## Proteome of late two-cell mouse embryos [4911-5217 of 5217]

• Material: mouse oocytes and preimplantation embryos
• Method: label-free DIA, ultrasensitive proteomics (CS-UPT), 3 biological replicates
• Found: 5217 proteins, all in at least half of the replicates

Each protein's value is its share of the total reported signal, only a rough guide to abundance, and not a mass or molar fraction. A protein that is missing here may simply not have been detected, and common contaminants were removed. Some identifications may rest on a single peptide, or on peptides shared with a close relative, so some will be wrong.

Gene name	Amount (ppm)	Seen in
Naf1	4.5	2/3
Pard6b	4.5	2/3
Cnnm2	4.5	3/3
Mzt2	4.4	3/3
Sap30	4.4	3/3
Tex19.1	4.4	2/3
Slc9a1	4.4	3/3
Svip	4.4	3/3
S100a11	4.4	2/3
Taf5	4.4	2/3
Zng1	4.4	3/3
Cnot8	4.3	2/3
Tle3	4.3	2/3
Vrk3	4.3	2/3
Slc25a32	4.3	3/3
Hnrnph2	4.3	2/3
Rnf115	4.3	3/3
Fbxo32	4.3	2/3
Rgs3	4.3	3/3
Tmem106c	4.3	3/3
Ngrn	4.3	3/3
Pef1	4.3	3/3
Faap100	4.2	2/3
Lpp	4.2	3/3
Mttp	4.2	3/3
Epb41l4b	4.2	3/3
Utp15	4.2	3/3
Mansc1	4.2	3/3
Ppp1r9b	4.2	3/3
Fgf1	4.2	2/3
Ppt1	4.2	2/3
Pou2f1	4.2	3/3
Mtif2	4.2	2/3
Cdh17	4.2	3/3
Ctu2	4.1	3/3
Timm17b	4.1	3/3
Orc3	4.1	3/3
Steep1	4.1	3/3
Mrps21	4.1	3/3
Cpd	4.1	3/3
Rpl22l1	4.1	3/3
Heatr5b	4.1	3/3
Tmem214	4.1	2/3
Fbxl12	4	2/3
Srd5a3	4	2/3
Itpkc	4	3/3
Vps33a	4	2/3
Ncbp2	4	2/3
Naa40	4	3/3
Mrpl44	3.9	3/3
Rrp8	3.9	3/3
Ccdc137	3.9	3/3
Cdc23	3.9	2/3
Nrxn1	3.9	3/3
Rpgrip1l	3.9	3/3
Pctp	3.9	2/3
Uri1	3.9	3/3
Sgsm1	3.9	3/3
Dbr1	3.9	3/3
Anapc4	3.9	2/3
Gtf2h1	3.8	3/3
Katnbl1	3.8	3/3
Serinc1	3.8	2/3
Enah	3.8	3/3
Gamt	3.8	3/3
Tsc2	3.8	3/3
Itga2	3.7	3/3
Noc3l	3.7	2/3
Adnp	3.7	2/3
Sh3d19	3.7	2/3
Wdfy1	3.7	2/3
Arhgap18	3.7	2/3
Ehmt2	3.7	2/3
Brdt	3.6	3/3
RO60	3.6	2/3
Gnptg	3.6	2/3
Myo1e	3.6	3/3
Trim26	3.5	2/3
Ncbp3	3.5	3/3
Pxk	3.5	2/3
Dcaf5	3.5	2/3
Ckap2l	3.5	3/3
Gas6	3.4	2/3
Eif4ebp1	3.4	3/3
Rfesd	3.4	3/3
Snip1	3.4	3/3
Zfr	3.4	3/3
Fiz1	3.4	2/3
Taok2	3.4	3/3
Fn1	3.4	2/3
Brd1	3.3	2/3
Nbn	3.3	2/3
Klhl9	3.3	2/3
Znf593	3.3	2/3
Ehmt1	3.3	2/3
Prim1	3.3	3/3
Kcnq1	3.3	3/3
Cdc27	3.3	3/3
Plpp6	3.3	3/3
Mrfap1	3.3	2/3
Patl2	3.3	3/3
Cd63	3.3	2/3
Mrpl9	3.3	2/3
Tti1	3.2	3/3
Zc3h8	3.2	2/3
Qki	3.2	3/3
Epb41l1	3.2	2/3
Klc4	3.2	3/3
Smim20	3.1	2/3
Ska1	3.1	3/3
Kif15	3.1	2/3
Gpatch2	3.1	2/3
Ubtd1	3.1	2/3
Mier2	3.1	2/3
Rtn1	3.1	2/3
Pkn1	3	3/3
Igfbp3	3	2/3
Mpp1	3	2/3
Ints1	3	2/3
Paxip1	3	3/3
Topors	3	3/3
Rad51d	3	2/3
Q922M7	3	3/3
Blm	3	3/3
Plcg1	3	2/3
Rpap2	3	3/3
Mrps35	2.9	2/3
Dguok	2.9	3/3
Ngdn	2.9	2/3
Abi2	2.9	3/3
Thap11	2.9	2/3
Pof1b	2.9	2/3
Pxn	2.9	3/3
Rrp1b	2.9	2/3
Rbm33	2.9	2/3
Gne	2.9	2/3
Rbm44	2.8	3/3
Esco2	2.8	2/3
Znrf2	2.8	3/3
Pola1	2.8	2/3
Stam	2.8	2/3
Uevld	2.8	2/3
Exog	2.8	2/3
Stat2	2.8	3/3
Rbm19	2.8	2/3
Ank3	2.8	2/3
Pum2	2.8	2/3
Ints14	2.7	3/3
C2cd3	2.7	2/3
Smoc2	2.7	2/3
Dcaf6	2.7	2/3
H6pd	2.7	2/3
Gpn1	2.7	3/3
Vps28	2.7	3/3
Abat	2.6	2/3
Src	2.6	3/3
Apbb1	2.6	2/3
Wdr74	2.6	3/3
Cnih4	2.6	2/3
B9d1	2.6	3/3
Limd2	2.6	3/3
Ss18	2.6	2/3
Timm8b	2.5	3/3
Dck	2.5	2/3
Nkiras1	2.5	3/3
Prpsap1	2.5	2/3
Cenps	2.5	3/3
Asap2	2.5	3/3
Cetn3	2.5	2/3
Tmx4	2.5	2/3
Ptprj	2.5	3/3
Nipbl	2.4	2/3
Rnaseh2b	2.4	2/3
Gkap1	2.4	3/3
Tubgcp3	2.4	3/3
Cnpy3	2.4	2/3
Bcr	2.4	3/3
Tefm	2.3	2/3
Lage3	2.3	3/3
Srek1ip1	2.3	2/3
Ldb1	2.3	3/3
Ssna1	2.3	2/3
Gpr68	2.3	3/3
Ndufb1	2.3	3/3
Nubp1	2.3	2/3
Smn1	2.3	3/3
Tmem87a	2.2	3/3
Ddb2	2.2	2/3
Mfsd9	2.2	2/3
Atp8a2	2.2	2/3
Dlg5	2.2	3/3
Irs4	2.2	2/3
Ddx49	2.2	3/3
Apc	2.2	2/3
Enpp3	2.1	2/3
Gatad2a	2.1	3/3
Palb2	2.1	3/3
Pi4ka	2.1	2/3
Cdkal1	2.1	2/3
Vwa2	2.1	2/3
Chchd5	2.1	2/3
Med31	2.1	2/3
Map3k7	2	2/3
S100a14	2	2/3
Atn1	2	2/3
Gpt2	2	3/3
Znf143	2	2/3
Phax	2	3/3
Ilrun	2	3/3
Slc7a8	2	3/3
Msn	2	2/3
Tspan31	2	2/3
Tnks	2	3/3
Eapp	2	3/3
Znhit6	2	3/3
Cd1d1	2	2/3
Pcbp3	1.9	2/3
Nt5m	1.9	2/3
Tagln2	1.9	2/3
Lsp1	1.9	2/3
Pcgf1	1.9	2/3
Raet1e	1.9	2/3
Tk1	1.9	3/3
Vps37a	1.9	3/3
Slc5a6	1.9	3/3
Mrpl49	1.9	2/3
Notch2	1.8	3/3
Ankrd11	1.8	2/3
Dpysl2	1.8	2/3
Bud31	1.8	2/3
D1Pas1	1.8	2/3
Mfsd14b	1.7	2/3
Commd1	1.7	3/3
Timm22	1.7	2/3
Vps26c	1.7	2/3
Hcn4	1.7	2/3
Znf330	1.7	3/3
Bltp3b	1.7	3/3
Mtnd5	1.7	2/3
Hip1	1.7	2/3
Tank	1.6	2/3
Sos1	1.6	2/3
Gata4	1.6	2/3
Tmem186	1.6	2/3
Mcm10	1.6	2/3
Folr1	1.5	2/3
Cdc123	1.5	2/3
Pkp3	1.5	2/3
Mrpl20	1.5	2/3
Mnat1	1.5	2/3
Tjp3	1.5	3/3
Ripk2	1.5	2/3
Tut7	1.4	2/3
Stxbp5	1.4	2/3
Tab3	1.4	2/3
Ice2	1.4	2/3
Zrsr2	1.4	3/3
Med11	1.3	2/3
Tpk1	1.3	2/3
Aldh18a1	1.3	3/3
Sec23b	1.3	3/3
Zfp91	1.3	2/3
Mael	1.3	3/3
Lgals1	1.3	2/3
Krtcap2	1.3	2/3
Katnb1	1.2	3/3
Orc5	1.2	2/3
Mak16	1.2	2/3
Elovl5	1.2	2/3
Rnf10	1.2	2/3
Prkacb	1.1	2/3
Pogz	1.1	2/3
Serpini1	1.1	2/3
Rnf7	1.1	3/3
Uqcr11	1.1	2/3
Rbm4	1.1	3/3
Dnajc17	1.1	2/3
Lamc2	1.1	2/3
Smim12	1.1	2/3
Mocs1	1.1	3/3
Shroom3	1.1	3/3
Ubiad1	1.1	2/3
Smtn	1	2/3
Stau2	1	2/3
Stx3	0.97	2/3
Gemin8	0.96	2/3
Slc25a38	0.96	2/3
Zdhhc5	0.95	2/3
Peak1	0.95	2/3
Nmes1	0.92	2/3
Ints12	0.9	2/3
Emsy	0.88	2/3
Tmco6	0.84	2/3
Glipr2	0.84	2/3
Mov10	0.8	2/3
Aen	0.79	2/3
Nfkb2	0.7	2/3
Ccnl1	0.68	2/3
Slc35a1	0.63	2/3
Tmem134	0.61	2/3
Cdca2	0.51	2/3
Ltn1	0.46	2/3
Mpo	0.44	2/3
Grn	0.43	2/3
Utf1	0.32	2/3
Fbxo21	0.31	2/3
Rptor	0.25	2/3